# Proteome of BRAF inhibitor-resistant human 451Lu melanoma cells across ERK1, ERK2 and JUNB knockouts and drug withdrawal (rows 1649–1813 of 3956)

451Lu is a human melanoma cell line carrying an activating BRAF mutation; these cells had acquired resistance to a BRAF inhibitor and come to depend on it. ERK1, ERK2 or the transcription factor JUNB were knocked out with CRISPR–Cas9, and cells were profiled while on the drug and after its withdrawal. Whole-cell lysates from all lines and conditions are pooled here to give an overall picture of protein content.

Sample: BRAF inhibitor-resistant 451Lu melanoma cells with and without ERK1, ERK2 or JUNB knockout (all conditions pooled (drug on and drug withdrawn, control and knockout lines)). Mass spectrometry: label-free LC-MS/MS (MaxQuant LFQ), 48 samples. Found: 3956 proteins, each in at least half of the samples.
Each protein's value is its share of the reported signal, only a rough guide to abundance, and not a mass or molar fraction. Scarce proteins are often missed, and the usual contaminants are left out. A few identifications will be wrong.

{"gene": "TIPRL", "name": "TIP41-like protein", "amount (ppm)": 73}
{"gene": "USP39", "name": "Ubiquitin carboxyl-terminal hydrolase 39", "amount (ppm)": 72}
{"gene": "ZNF326", "name": "DBIRD complex subunit ZNF326", "amount (ppm)": 72}
{"gene": "ACO1", "name": "Cytoplasmic aconitate hydratase", "amount (ppm)": 72}
{"gene": "GAR1", "name": "H/ACA ribonucleoprotein complex subunit 1", "amount (ppm)": 72}
{"gene": "DIAPH1", "name": "Protein diaphanous homolog 1", "amount (ppm)": 72}
{"gene": "DARS2", "name": "Aspartate--tRNA ligase, mitochondrial", "amount (ppm)": 72}
{"gene": "NUP88", "name": "Nuclear pore complex protein Nup88", "amount (ppm)": 72}
{"gene": "CBR3", "name": "Carbonyl reductase [NADPH] 3", "amount (ppm)": 72}
{"gene": "PSIP1", "name": "PC4 and SFRS1-interacting protein", "amount (ppm)": 72}
{"gene": "ACP1", "name": "Low molecular weight phosphotyrosine protein phosphatase", "amount (ppm)": 72}
{"gene": "FNDC3B", "name": "Fibronectin type III domain-containing protein 3B", "amount (ppm)": 72}
{"gene": "PAF1", "name": "RNA polymerase II-associated factor 1 homolog", "amount (ppm)": 72}
{"gene": "CPS1", "name": "Carbamoyl-phosphate synthase [ammonia], mitochondrial", "amount (ppm)": 72}
{"gene": "CLIP1", "name": "CAP-Gly domain-containing linker protein 1", "amount (ppm)": 72}
{"gene": "PAK1IP1", "name": "p21-activated protein kinase-interacting protein 1", "amount (ppm)": 72}
{"gene": "RPL35A", "name": "Large ribosomal subunit protein eL33", "amount (ppm)": 72}
{"gene": "SLC30A7", "name": "Zinc transporter 7", "amount (ppm)": 71}
{"gene": "RBM12", "name": "RNA-binding protein 12", "amount (ppm)": 71}
{"gene": "CRELD2", "name": "Protein disulfide isomerase CRELD2", "amount (ppm)": 71}
{"gene": "CAMK2D", "name": "Calcium/calmodulin-dependent protein kinase type II subunit delta", "amount (ppm)": 71}
{"gene": "SMNDC1", "name": "Survival of motor neuron-related-splicing factor 30", "amount (ppm)": 71}
{"gene": "CAVIN1", "name": "Caveolae-associated protein 1", "amount (ppm)": 71}
{"gene": "NHP2", "name": "H/ACA ribonucleoprotein complex subunit 2", "amount (ppm)": 71}
{"gene": "CBS", "name": "Cystathionine beta-synthase", "amount (ppm)": 71}
{"gene": "INTS3", "name": "Integrator complex subunit 3", "amount (ppm)": 71}
{"gene": "FKBP2", "name": "Peptidyl-prolyl cis-trans isomerase FKBP2", "amount (ppm)": 71}
{"gene": "STXBP1", "name": "Syntaxin-binding protein 1", "amount (ppm)": 71}
{"gene": "CLNS1A", "name": "Methylosome subunit pICln", "amount (ppm)": 71}
{"gene": "SLC25A11", "name": "Mitochondrial 2-oxoglutarate/malate carrier protein", "amount (ppm)": 71}
{"gene": "SPATS2L", "name": "SPATS2-like protein", "amount (ppm)": 71}
{"gene": "OSBPL8", "name": "Oxysterol-binding protein-related protein 8", "amount (ppm)": 71}
{"gene": "AP2M1", "name": "AP-2 complex subunit mu", "amount (ppm)": 71}
{"gene": "KIF14", "name": "Kinesin-like protein KIF14", "amount (ppm)": 70}
{"gene": "LPP", "name": "Lipoma-preferred partner", "amount (ppm)": 70}
{"gene": "FHOD1", "name": "FH1/FH2 domain-containing protein 1", "amount (ppm)": 70}
{"gene": "EIF2B3", "name": "Translation initiation factor eIF2B subunit gamma", "amount (ppm)": 70}
{"gene": "TBCD", "name": "Tubulin-specific chaperone D", "amount (ppm)": 70}
{"gene": "NUP160", "name": "Nuclear pore complex protein Nup160", "amount (ppm)": 70}
{"gene": "IRF2BP2", "name": "Interferon regulatory factor 2-binding protein 2", "amount (ppm)": 70}
{"gene": "PNP", "name": "Purine nucleoside phosphorylase", "amount (ppm)": 70}
{"gene": "DIDO1", "name": "Death-inducer obliterator 1", "amount (ppm)": 70}
{"gene": "FOXRED2", "name": "FAD-dependent oxidoreductase domain-containing protein 2", "amount (ppm)": 70}
{"gene": "ADPGK", "name": "ADP-dependent glucokinase", "amount (ppm)": 70}
{"gene": "KIF23", "name": "Kinesin-like protein KIF23", "amount (ppm)": 70}
{"gene": "MAT2B", "name": "Methionine adenosyltransferase 2 subunit beta", "amount (ppm)": 70}
{"gene": "ATXN10", "name": "Ataxin-10", "amount (ppm)": 70}
{"gene": "S100A1", "name": "Protein S100-A1", "amount (ppm)": 70}
{"gene": "ZW10", "name": "Centromere/kinetochore protein zw10 homolog", "amount (ppm)": 70}
{"gene": "NMD3", "name": "60S ribosomal export protein NMD3", "amount (ppm)": 70}
{"gene": "RFC5", "name": "Replication factor C subunit 5", "amount (ppm)": 69}
{"gene": "ERC1", "name": "ELKS/Rab6-interacting/CAST family member 1", "amount (ppm)": 69}
{"gene": "UBR5", "name": "E3 ubiquitin-protein ligase UBR5", "amount (ppm)": 69}
{"gene": "PRDX4", "name": "Peroxiredoxin-4", "amount (ppm)": 69}
{"gene": "KPNA1", "name": "Importin subunit alpha-5", "amount (ppm)": 69}
{"gene": "CLASP1", "name": "CLIP-associating protein 1", "amount (ppm)": 69}
{"gene": "MRPL53", "name": "Large ribosomal subunit protein mL53", "amount (ppm)": 69}
{"gene": "MRPL48", "name": "Large ribosomal subunit protein mL48", "amount (ppm)": 69}
{"gene": "OXCT1", "name": "Succinyl-CoA:3-ketoacid coenzyme A transferase 1, mitochondrial", "amount (ppm)": 69}
{"gene": "RFC3", "name": "Replication factor C subunit 3", "amount (ppm)": 69}
{"gene": "LSM14B", "name": "Protein LSM14 homolog B", "amount (ppm)": 69}
{"gene": "DIS3", "name": "Exosome complex exonuclease RRP44", "amount (ppm)": 69}
{"gene": "PLOD2", "name": "Procollagen-lysine,2-oxoglutarate 5-dioxygenase 2", "amount (ppm)": 69}
{"gene": "PTPRS", "name": "Receptor-type tyrosine-protein phosphatase S", "amount (ppm)": 69}
{"gene": "MRPL13", "name": "Large ribosomal subunit protein uL13m", "amount (ppm)": 69}
{"gene": "AIMP2", "name": "Aminoacyl tRNA synthase complex-interacting multifunctional protein 2", "amount (ppm)": 69}
{"gene": "CDK11B/CDK11A", "name": "Cyclin-dependent kinase 11B", "amount (ppm)": 69}
{"gene": "MIA2", "name": "Melanoma inhibitory activity protein 2", "amount (ppm)": 69}
{"gene": "RAB5B", "name": "Ras-related protein Rab-5B", "amount (ppm)": 68}
{"gene": "SIN3A", "name": "Paired amphipathic helix protein Sin3a", "amount (ppm)": 68}
{"gene": "NDUFA6", "name": "NADH dehydrogenase [ubiquinone] 1 alpha subcomplex subunit 6", "amount (ppm)": 68}
{"gene": "YTHDF3", "name": "YTH domain-containing family protein 3", "amount (ppm)": 68}
{"gene": "NOL11", "name": "Nucleolar protein 11", "amount (ppm)": 68}
{"gene": "AP2A2", "name": "AP-2 complex subunit alpha-2", "amount (ppm)": 68}
{"gene": "CPD", "name": "Carboxypeptidase D", "amount (ppm)": 68}
{"gene": "RPA3", "name": "Replication protein A 14 kDa subunit", "amount (ppm)": 68}
{"gene": "ATP6V0A1", "name": "V-type proton ATPase 116 kDa subunit a 1", "amount (ppm)": 68}
{"gene": "PTPN11", "name": "Tyrosine-protein phosphatase non-receptor type 11", "amount (ppm)": 68}
{"gene": "UROD", "name": "Uroporphyrinogen decarboxylase", "amount (ppm)": 68}
{"gene": "UBL4A", "name": "Ubiquitin-like protein 4A", "amount (ppm)": 68}
{"gene": "NPTN", "name": "Neuroplastin", "amount (ppm)": 68}
{"gene": "TIMM23/TIMM23B", "name": "Mitochondrial import inner membrane translocase subunit Tim23", "amount (ppm)": 68}
{"gene": "NDUFS5", "name": "NADH dehydrogenase [ubiquinone] iron-sulfur protein 5", "amount (ppm)": 68}
{"gene": "PPP3R1", "name": "Calcineurin subunit B type 1", "amount (ppm)": 68}
{"gene": "WDR75", "name": "WD repeat-containing protein 75", "amount (ppm)": 68}
{"gene": "EIF3K", "name": "Eukaryotic translation initiation factor 3 subunit K", "amount (ppm)": 68}
{"gene": "UBE2J1", "name": "Ubiquitin-conjugating enzyme E2 J1", "amount (ppm)": 68}
{"gene": "DCXR", "name": "L-xylulose reductase", "amount (ppm)": 67}
{"gene": "TUBB6", "name": "Tubulin beta-6 chain", "amount (ppm)": 67}
{"gene": "GRHPR", "name": "Glyoxylate reductase/hydroxypyruvate reductase", "amount (ppm)": 67}
{"gene": "VPS29", "name": "Vacuolar protein sorting-associated protein 29", "amount (ppm)": 67}
{"gene": "ATM", "name": "Serine-protein kinase ATM", "amount (ppm)": 67}
{"gene": "NOP14", "name": "Nucleolar protein 14", "amount (ppm)": 67}
{"gene": "NDUFA4", "name": "Cytochrome c oxidase subunit NDUFA4", "amount (ppm)": 67}
{"gene": "TIMM9", "name": "Mitochondrial import inner membrane translocase subunit Tim9", "amount (ppm)": 67}
{"gene": "PCNP", "name": "PEST proteolytic signal-containing nuclear protein", "amount (ppm)": 67}
{"gene": "LYPLA1", "name": "Acyl-protein thioesterase 1", "amount (ppm)": 67}
{"gene": "ARFGEF2", "name": "Brefeldin A-inhibited guanine nucleotide-exchange protein 2", "amount (ppm)": 67}
{"gene": "RBBP6", "name": "E3 ubiquitin-protein ligase RBBP6", "amount (ppm)": 67}
{"gene": "CMPK1", "name": "UMP-CMP kinase", "amount (ppm)": 67}
{"gene": "PPP2CB", "name": "Serine/threonine-protein phosphatase 2A catalytic subunit beta isoform", "amount (ppm)": 67}
{"gene": "CYP20A1", "name": "Cytochrome P450 20A1", "amount (ppm)": 67}
{"gene": "DHCR24", "name": "Delta(24)-sterol reductase", "amount (ppm)": 67}
{"gene": "NCOR2", "name": "Nuclear receptor corepressor 2", "amount (ppm)": 67}
{"gene": "MECP2", "name": "Methyl-CpG-binding protein 2", "amount (ppm)": 67}
{"gene": "ILVBL", "name": "2-hydroxyacyl-CoA lyase 2", "amount (ppm)": 66}
{"gene": "GIGYF2", "name": "GRB10-interacting GYF protein 2", "amount (ppm)": 66}
{"gene": "GLOD4", "name": "Glyoxalase domain-containing protein 4", "amount (ppm)": 66}
{"gene": "NDUFS8", "name": "NADH dehydrogenase [ubiquinone] iron-sulfur protein 8, mitochondrial", "amount (ppm)": 66}
{"gene": "DNAJC10", "name": "DnaJ homolog subfamily C member 10", "amount (ppm)": 66}
{"gene": "CAT", "name": "Catalase", "amount (ppm)": 66}
{"gene": "GIPC1", "name": "PDZ domain-containing protein GIPC1", "amount (ppm)": 66}
{"gene": "DCTPP1", "name": "dCTP pyrophosphatase 1", "amount (ppm)": 66}
{"gene": "MRPL2", "name": "Large ribosomal subunit protein uL2m", "amount (ppm)": 66}
{"gene": "MAT1A", "name": "S-adenosylmethionine synthase isoform type-1", "amount (ppm)": 66}
{"gene": "NUP54", "name": "Nucleoporin p54", "amount (ppm)": 66}
{"gene": "GCAT", "name": "2-amino-3-ketobutyrate coenzyme A ligase, mitochondrial", "amount (ppm)": 66}
{"gene": "EIF2AK2", "name": "Interferon-induced, double-stranded RNA-activated protein kinase", "amount (ppm)": 66}
{"gene": "CTSC", "name": "Dipeptidyl peptidase 1", "amount (ppm)": 65}
{"gene": "STXBP2", "name": "Syntaxin-binding protein 2", "amount (ppm)": 65}
{"gene": "ENPP1", "name": "Ectonucleotide pyrophosphatase/phosphodiesterase family member 1", "amount (ppm)": 65}
{"gene": "CPSF2", "name": "Cleavage and polyadenylation specificity factor subunit 2", "amount (ppm)": 65}
{"gene": "GTPBP1", "name": "GTP-binding protein 1", "amount (ppm)": 65}
{"gene": "CGGBP1", "name": "CGG triplet repeat-binding protein 1", "amount (ppm)": 65}
{"gene": "TSR1", "name": "Pre-rRNA-processing protein TSR1 homolog", "amount (ppm)": 65}
{"gene": "GAS7", "name": "Growth arrest-specific protein 7", "amount (ppm)": 65}
{"gene": "RNF2", "name": "E3 ubiquitin-protein ligase RING2", "amount (ppm)": 65}
{"gene": "STUB1", "name": "E3 ubiquitin-protein ligase CHIP", "amount (ppm)": 65}
{"gene": "CLPP", "name": "ATP-dependent Clp protease proteolytic subunit, mitochondrial", "amount (ppm)": 65}
{"gene": "ZNHIT6", "name": "Box C/D snoRNA protein 1", "amount (ppm)": 65}
{"gene": "RAI14", "name": "Ankycorbin", "amount (ppm)": 65}
{"gene": "NIPSNAP1", "name": "Protein NipSnap homolog 1", "amount (ppm)": 65}
{"gene": "BZW1", "name": "eIF5-mimic protein 2", "amount (ppm)": 65}
{"gene": "WNK1", "name": "Serine/threonine-protein kinase WNK1", "amount (ppm)": 65}
{"gene": "AP3B1", "name": "AP-3 complex subunit beta-1", "amount (ppm)": 65}
{"gene": "EP300", "name": "Histone acetyltransferase p300", "amount (ppm)": 65}
{"gene": "GPNMB", "name": "Transmembrane glycoprotein NMB", "amount (ppm)": 65}
{"gene": "UFSP2", "name": "Ufm1-specific protease 2", "amount (ppm)": 64}
{"gene": "SPARC", "name": "SPARC", "amount (ppm)": 64}
{"gene": "VRK1", "name": "Serine/threonine-protein kinase VRK1", "amount (ppm)": 64}
{"gene": "RPS26/RPS26P11", "name": "Small ribosomal subunit protein eS26", "amount (ppm)": 64}
{"gene": "UFM1", "name": "Ubiquitin-fold modifier 1", "amount (ppm)": 64}
{"gene": "AK3", "name": "GTP:AMP phosphotransferase AK3, mitochondrial", "amount (ppm)": 64}
{"gene": "RBM15", "name": "RNA-binding protein 15", "amount (ppm)": 64}
{"gene": "PRP4K", "name": "Serine/threonine-protein kinase PRP4 homolog", "amount (ppm)": 64}
{"gene": "FLOT1", "name": "Flotillin-1", "amount (ppm)": 64}
{"gene": "OTUB1", "name": "Ubiquitin thioesterase OTUB1", "amount (ppm)": 64}
{"gene": "PAM16", "name": "Mitochondrial import inner membrane translocase subunit TIM16", "amount (ppm)": 64}
{"gene": "ARMC1", "name": "Armadillo repeat-containing protein 1", "amount (ppm)": 64}
{"gene": "EIF2B2", "name": "Translation initiation factor eIF2B subunit beta", "amount (ppm)": 64}
{"gene": "PLXNB2", "name": "Plexin-B2", "amount (ppm)": 64}
{"gene": "POLG", "name": "DNA polymerase subunit gamma-1", "amount (ppm)": 63}
{"gene": "SYNM", "name": "Synemin", "amount (ppm)": 63}
{"gene": "PCF11", "name": "Pre-mRNA cleavage complex 2 protein Pcf11", "amount (ppm)": 63}
{"gene": "DPP3", "name": "Dipeptidyl peptidase 3", "amount (ppm)": 63}
{"gene": "MOGS", "name": "Mannosyl-oligosaccharide glucosidase", "amount (ppm)": 63}
{"gene": "CHID1", "name": "Chitinase domain-containing protein 1", "amount (ppm)": 63}
{"gene": "PAPSS1", "name": "Bifunctional 3'-phosphoadenosine 5'-phosphosulfate synthase 1", "amount (ppm)": 63}
{"gene": "SLTM", "name": "SAFB-like transcription modulator", "amount (ppm)": 63}
{"gene": "AIP", "name": "AH receptor-interacting protein", "amount (ppm)": 63}
{"gene": "CAP2", "name": "Adenylyl cyclase-associated protein 2", "amount (ppm)": 63}
{"gene": "SHTN1", "name": "Shootin-1", "amount (ppm)": 63}
{"gene": "NSUN5", "name": "28S rRNA (cytosine-C(5))-methyltransferase", "amount (ppm)": 63}
{"gene": "RBM19", "name": "Probable RNA-binding protein 19", "amount (ppm)": 63}
{"gene": "DIP2B", "name": "Disco-interacting protein 2 homolog B", "amount (ppm)": 63}